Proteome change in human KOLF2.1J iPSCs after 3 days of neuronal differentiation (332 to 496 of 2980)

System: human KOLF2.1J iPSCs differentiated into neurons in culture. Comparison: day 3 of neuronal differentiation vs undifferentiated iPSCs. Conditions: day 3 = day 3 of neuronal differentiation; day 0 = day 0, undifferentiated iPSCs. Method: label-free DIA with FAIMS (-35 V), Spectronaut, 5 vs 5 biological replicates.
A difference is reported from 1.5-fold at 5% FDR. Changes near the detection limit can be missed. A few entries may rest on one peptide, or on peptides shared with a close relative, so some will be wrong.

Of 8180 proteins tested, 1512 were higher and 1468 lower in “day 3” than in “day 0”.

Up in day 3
XK-related protein 7 (XKR7) [Q5GH72]: 11-fold, 5/5 agree; Protein TANC2 (TANC2) [Q9HCD6]: 11-fold, 5/5 agree; Spectrin beta chain, non-erythrocytic 2 (SPTBN2) [O15020]: 10-fold, 5/5 agree; Lysyl oxidase homolog 3 (LOXL3) [P58215]: 10-fold, 5/5 agree; Zinc finger CCCH domain-containing protein 6 (ZC3H6) [P61129]: 10-fold, 5/5 agree; Tubulin polyglutamylase TTLL7 (TTLL7) [Q6ZT98]: 10-fold, 5/5 agree; Microtubule cross-linking factor 3 (MTCL3) [Q5TF21]: 10-fold, 5/5 agree; Tetraspanin-18 (TSPAN18) [Q96SJ8]: 10-fold, 5/5 agree; Latent-transforming growth factor beta-binding protein 4 (LTBP4) [Q8N2S1]: 9.7-fold, 5/5 agree; Tropomyosin beta chain (TPM2) [P07951]: 9.7-fold, 5/5 agree; Guanine nucleotide-binding protein G(z) subunit alpha (GNAZ) [P19086]: 9.7-fold, 5/5 agree; Ganglioside-induced differentiation-associated protein 1-like 1 (GDAP1L1) [Q96MZ0]: 9.6-fold, 5/5 agree; RAC-alpha serine/threonine-protein kinase (AKT1) [P31749]: 9.4-fold, 5/5 agree; Protein RUFY3 (RUFY3) [Q7L099]: 9.3-fold, 5/5 agree; Serine/threonine-protein kinase BRSK1 (BRSK1) [Q8TDC3]: 9.1-fold, 5/5 agree; 5'-3' exonuclease PLD3 (PLD3) [Q8IV08]: 9-fold, 5/5 agree; Supervillin (SVIL) [O95425]: 8.8-fold, 5/5 agree; Coiled-coil domain-containing protein 14 (CCDC14) [Q49A88]: 8.8-fold, 5/5 agree; Phytanoyl-CoA hydroxylase-interacting protein (PHYHIP) [Q92561]: 8.8-fold, 5/5 agree; Leucine zipper putative tumor suppressor 1 (LZTS1) [Q9Y250]: 8.7-fold, 5/5 agree; Auxilin (DNAJC6) [O75061]: 8.6-fold, 5/5 agree; LLGL scribble cell polarity complex component 2 (LLGL2) [Q6P1M3]: 8.6-fold, 4/5 agree; Integrin alpha-7 (ITGA7) [Q13683]: 8.5-fold, 5/5 agree; Regulator of G-protein signaling 10 (RGS10) [O43665]: 8.5-fold, 5/5 agree; Ephrin type-B receptor 2 (EPHB2) [P29323]: 8.5-fold, 5/5 agree; Arf-GAP with coiled-coil, ANK repeat and PH domain-containing protein 3 (ACAP3) [Q96P50]: 8.4-fold, 5/5 agree; Protocadherin gamma-B6 (PCDHGB6) [Q9Y5F9]: 8.2-fold, 5/5 agree; Protein dispatched homolog 2 (DISP2) [A7MBM2]: 8.1-fold, 5/5 agree; Rho-related GTP-binding protein RhoB (RHOB) [P62745]: 8-fold, 5/5 agree.
Protein FAM210B, mitochondrial (FAM210B) [Q96KR6]: 7.9-fold, 4/4 agree; Embryonal Fyn-associated substrate (EFS) [O43281]: 7.9-fold, 5/5 agree; Histone H1.0 (H1-0) [P07305]: 7.9-fold, 5/5 agree; Cocaine esterase (CES2) [O00748]: 7.8-fold, 5/5 agree; Dihydropyrimidinase-related protein 5 (DPYSL5) [Q9BPU6]: 7.8-fold, 5/5 agree; Tumor protein p53-inducible protein 11 (TP53I11) [O14683]: 7.8-fold, 5/5 agree; Protein FAM171A1 (FAM171A1) [Q5VUB5]: 7.8-fold, 5/5 agree; GEM-interacting protein (GMIP) [Q9P107]: 7.7-fold, 5/5 agree; Major vault protein (MVP) [Q14764]: 7.5-fold, 5/5 agree; Protein tweety homolog 2 (TTYH2) [Q9BSA4]: 7.5-fold, 5/5 agree; Zinc finger protein 32 (ZNF32) [P17041]: 7.4-fold, 2/2 agree; D-glucuronyl C5-epimerase (GLCE) [O94923]: 7.4-fold, 5/5 agree; Dedicator of cytokinesis protein 6 (DOCK6) [Q96HP0]: 7.3-fold, 5/5 agree; Zinc finger protein 516 (ZNF516) [Q92618]: 7.3-fold, 5/5 agree; Anthrax toxin receptor 2 (ANTXR2) [P58335]: 7.3-fold, 5/5 agree; Protein FAM110A (FAM110A) [Q9BQ89]: 7.2-fold, 5/5 agree; Integrin beta-4 (ITGB4) [P16144]: 7.2-fold, 3/3 agree; Dynamin-1 (DNM1) [Q05193]: 7.1-fold, 5/5 agree; NAD(+) hydrolase SARM1 (SARM1) [Q6SZW1]: 7.1-fold, 5/5 agree; Neuron-specific calcium-binding protein hippocalcin (HPCA) [P84074]: 7.1-fold, 5/5 agree.

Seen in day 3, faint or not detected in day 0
Delta-like protein 4 (DLL4) [Q9NR61]: 5/5 replicates; Lysosomal cholesterol signaling protein (GPR155) [Q7Z3F1]: 4/5 replicates; Calpain-10 (CAPN10) [Q9HC96]: 5/5 replicates; RING finger protein 24 (RNF24) [Q9Y225]: 4/5 replicates; EH domain-binding protein 1-like protein 1 (EHBP1L1) [Q8N3D4]: 4/5 replicates; Adhesion G-protein coupled receptor G1 (ADGRG1) [Q9Y653]: 5/5 replicates; Seizure 6-like protein (SEZ6L) [Q9BYH1]: 5/5 replicates; Transmembrane protein 169 (TMEM169) [Q96HH4]: 5/5 replicates; Mothers against decapentaplegic homolog 3 (SMAD3) [P84022]: 4/5 replicates; TOX high mobility group box family member 2 (TOX2) [Q96NM4]: 5/5 replicates; VPS9 domain-containing protein 1 (VPS9D1) [Q9Y2B5]: 5/5 replicates; Zinc finger protein 236 (ZNF236) [Q9UL36]: 4/5 replicates; Putative transmembrane protein INAFM1 (INAFM1) [C9JVW0]: 4/5 replicates; Microtubule-associated tumor suppressor candidate 2 (MTUS2) [Q5JR59]: 5/5 replicates; Calcium uptake protein 3, mitochondrial (MICU3) [Q86XE3]: 4/5 replicates; Leucine-rich repeat-containing protein 17 (LRRC17) [Q8N6Y2]: 5/5 replicates.
Xin actin-binding repeat-containing protein 1 (XIRP1) [Q702N8]: 5/5 replicates; Fibroblast growth factor receptor-like 1 (FGFRL1) [Q8N441]: 5/5 replicates; Voltage-dependent N-type calcium channel subunit alpha-1B (CACNA1B) [Q00975]: 5/5 replicates; Voltage-dependent calcium channel gamma-7 subunit (CACNG7) [P62955]: 4/5 replicates; Serum amyloid A-4 protein (SAA4) [P35542]: 5/5 replicates; Hyccin 2 (HYCC2) [Q8IXS8]: 4/5 replicates; ATP-binding cassette sub-family D member 2 (ABCD2) [Q9UBJ2]: 5/5 replicates; Microtubule-associated tyrosine carboxypeptidase 1 (MATCAP1) [Q68EN5]: 5/5 replicates; Beta-crystallin A3 (CRYBA1) [P05813]: 5/5 replicates; Zinc finger protein DPF3 (DPF3) [Q92784]: 5/5 replicates; Kelch domain-containing protein 8A (KLHDC8A) [Q8IYD2]: 4/5 replicates; Adenomatous polyposis coli protein 2 (APC2) [O95996]: 4/5 replicates; Neurofilament heavy polypeptide (NEFH) [P12036]: 4/5 replicates; Neuronal tyrosine-phosphorylated phosphoinositide-3-kinase adapter 1 (NYAP1) [Q6ZVC0]: 5/5 replicates; Collagen alpha-1(V) chain (COL5A1) [P20908]: 5/5 replicates; DNA repair protein complementing XP-A cells (XPA) [P23025]: 5/5 replicates.
Neurogenic differentiation factor 2 (NEUROD2) [Q15784]: 4/5 replicates.

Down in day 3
Brefeldin A-inhibited guanine nucleotide-exchange protein 3 (ARFGEF3) [Q5TH69]: 7-fold, 5/5 agree; Neuroligin-3 (NLGN3) [Q9NZ94]: 7-fold, 5/5 agree; Thyroid receptor-interacting protein 6 (TRIP6) [Q15654]: 7-fold, 5/5 agree; Pleckstrin homology domain-containing family F member 1 (PLEKHF1) [Q96S99]: 6.9-fold, 5/5 agree; Metal cation symporter ZIP14 (SLC39A14) [Q15043]: 6.9-fold, 5/5 agree; Chromodomain Y-like protein 2 (CDYL2) [Q8N8U2]: 6.9-fold, 5/5 agree; Kinesin-like protein KIF17 (KIF17) [Q9P2E2]: 6.9-fold, 5/5 agree; Protein FAM83F (FAM83F) [Q8NEG4]: 6.8-fold, 5/5 agree.
Transcription factor SOX-3 (SOX3) [P41225]: 6.8-fold, 3/3 agree; Carboxyl-terminal PDZ ligand of neuronal nitric oxide synthase protein (NOS1AP) [O75052]: 6.7-fold, 5/5 agree; Receptor tyrosine-protein kinase erbB-2 (ERBB2) [P04626]: 6.7-fold, 5/5 agree; Nuclear factor of activated T-cells 5 (NFAT5) [O94916]: 6.7-fold, 4/4 agree; Cyanocobalamin reductase / alkylcobalamin dealkylase (MMACHC) [Q9Y4U1]: 6.7-fold, 5/5 agree; Oxysterol-binding protein-related protein 10 (OSBPL10) [Q9BXB5]: 6.7-fold, 5/5 agree; Carbohydrate sulfotransferase 7 (CHST7) [Q9NS84]: 6.6-fold, 2/2 agree; SMC5-SMC6 complex localization factor protein 2 (SLF2) [Q8IX21]: 6.6-fold, 3/3 agree.
Ceramide synthase 4 (CERS4) [Q9HA82]: 6.5-fold, 4/4 agree; PI-PLC X domain-containing protein 1 (PLCXD1) [Q9NUJ7]: 6.4-fold, 3/3 agree; Rho guanine nucleotide exchange factor 16 (ARHGEF16) [Q5VV41]: 6.4-fold, 5/5 agree; Xylosyltransferase 2 (XYLT2) [Q9H1B5]: 6.4-fold, 5/5 agree; ATP-dependent DNA helicase PIF1 (PIF1) [Q9H611]: 6.3-fold, 5/5 agree; Gap junction alpha-1 protein (GJA1) [P17302]: 6.3-fold, 5/5 agree; Tubulin monoglutamylase TTLL4 (TTLL4) [Q14679]: 6.3-fold, 3/3 agree; HLA class I histocompatibility antigen, C alpha chain (HLA-C) [P10321]: 6.3-fold, 5/5 agree.
Thioredoxin-interacting protein (TXNIP) [Q9H3M7]: 6.2-fold, 5/5 agree; AP-1 complex subunit mu-2 (AP1M2) [Q9Y6Q5]: 6.2-fold, 5/5 agree; RE1-silencing transcription factor (REST) [Q13127]: 6.2-fold, 2/2 agree; Dual specificity protein phosphatase 16 (DUSP16) [Q9BY84]: 6.2-fold, 5/5 agree; Protein Shroom3 (SHROOM3) [Q8TF72]: 6.1-fold, 5/5 agree; Dermatan-sulfate epimerase (DSE) [Q9UL01]: 6.1-fold, 5/5 agree; Frizzled-7 (FZD7) [O75084]: 6.1-fold, 2/2 agree; Group 3 secretory phospholipase A2 (PLA2G3) [Q9NZ20]: 6-fold, 5/5 agree.
Paralemmin-3 (PALM3) [A6NDB9]: 6-fold, 3/3 agree; Vesicle-associated membrane protein 8 (VAMP8) [Q9BV40]: 6-fold, 5/5 agree; Apolipoprotein E (APOE) [P02649]: 5.9-fold, 5/5 agree; Cell division cycle-associated 7-like protein (CDCA7L) [Q96GN5]: 5.9-fold, 5/5 agree; Armadillo repeat-containing X-linked protein 4 (ARMCX4) [Q5H9R4]: 5.9-fold, 4/4 agree; Ras-related protein Rab-43 (RAB43) [Q86YS6]: 5.9-fold, 5/5 agree; Programmed cell death protein 2-like (PDCD2L) [Q9BRP1]: 5.8-fold, 5/5 agree; Taperin (TPRN) [Q4KMQ1]: 5.8-fold, 5/5 agree.
Neuroligin-4, X-linked (NLGN4X) [Q8N0W4]: 5.8-fold, 5/5 agree; FRAS1-related extracellular matrix protein 2 (FREM2) [Q5SZK8]: 5.8-fold, 5/5 agree; Zinc finger homeobox protein 2 (ZFHX2) [Q9C0A1]: 5.7-fold, 5/5 agree; Capping protein, Arp2/3 and myosin-I linker protein 2 (CARMIL2) [Q6F5E8]: 5.6-fold, 5/5 agree; Protein WWC2 (WWC2) [Q6AWC2]: 5.6-fold, 5/5 agree; Y-box-binding protein 2 (YBX2) [Q9Y2T7]: 5.5-fold, 5/5 agree; Chromogranin-A (CHGA) [P10645]: 5.5-fold, 3/3 agree; Cingulin-like protein 1 (CGNL1) [Q0VF96]: 5.5-fold, 5/5 agree.
Tight junction protein 2 (TJP2) [Q9UDY2]: 5.5-fold, 5/5 agree.

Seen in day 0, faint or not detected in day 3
Ras-like protein family member 12 (RASL12) [Q9NYN1]: 5/5 replicates; BMP/retinoic acid-inducible neural-specific protein 1 (BRINP1) [O60477]: 5/5 replicates; Terminal nucleotidyltransferase 5B (TENT5B) [Q96A09]: 5/5 replicates; Ribosomal protein S6 kinase alpha-6 (RPS6KA6) [Q9UK32]: 5/5 replicates; CD109 antigen (CD109) [Q6YHK3]: 5/5 replicates; Laminin subunit gamma-2 (LAMC2) [Q13753]: 5/5 replicates; Interferon-induced GTP-binding protein Mx1 (MX1) [P20591]: 5/5 replicates; Insulin-like growth factor-binding protein 4 (IGFBP4) [P22692]: 5/5 replicates; Endosome-associated-trafficking regulator 1 (ENTR1) [Q96C92]: 5/5 replicates; Sodium-coupled neutral amino acid transporter 4 (SLC38A4) [Q969I6]: 5/5 replicates; Small G protein signaling modulator 3 (SGSM3) [Q96HU1]: 4/5 replicates; Megakaryocyte-associated tyrosine-protein kinase (MATK) [P42679]: 4/5 replicates; Endoribonuclease ZC3H12A (ZC3H12A) [Q5D1E8]: 5/5 replicates; Peroxisomal leader peptide-processing protease (TYSND1) [Q2T9J0]: 4/5 replicates; Zinc finger protein 829 (ZNF829) [Q3KNS6]: 4/5 replicates; Large neutral amino acids transporter small subunit 4 (SLC43A2) [Q8N370]: 4/5 replicates; Protocadherin-11 X-linked (PCDH11X) [Q9BZA7]: 4/5 replicates; Beta-crystallin B1 (CRYBB1) [P53674]: 5/5 replicates; Long-chain fatty acid transport protein 6 (SLC27A6) [Q9Y2P4]: 5/5 replicates; Protein aurora borealis (BORA) [Q6PGQ7]: 4/5 replicates.
Tissue-type plasminogen activator (PLAT) [P00750]: 5/5 replicates; Class A basic helix-loop-helix protein 15 (BHLHA15) [Q7RTS1]: 4/5 replicates; Serine protease FAM111A (FAM111A) [Q96PZ2]: 4/5 replicates; Tripartite motif-containing protein 6 (TRIM6) [Q9C030]: 4/5 replicates; CD320 antigen (CD320) [Q9NPF0]: 5/5 replicates; Centlein (CNTLN) [Q9NXG0]: 5/5 replicates; Group XIIA secretory phospholipase A2 (PLA2G12A) [Q9BZM1]: 4/5 replicates; Synaptotagmin-3 (SYT3) [Q9BQG1]: 5/5 replicates; Centrosomal protein CCDC61 (CCDC61) [Q9Y6R9]: 4/5 replicates; Growth/differentiation factor 3 (GDF3) [Q9NR23]: 5/5 replicates; Beta-1,4-galactosyltransferase 5 (B4GALT5) [O43286]: 5/5 replicates; Retinoic acid receptor alpha (RARA) [P10276]: 4/5 replicates; Alpha-protein kinase 3 (ALPK3) [Q96L96]: 4/5 replicates; PH and SEC7 domain-containing protein 2 (PSD2) [Q9BQI7]: 4/5 replicates.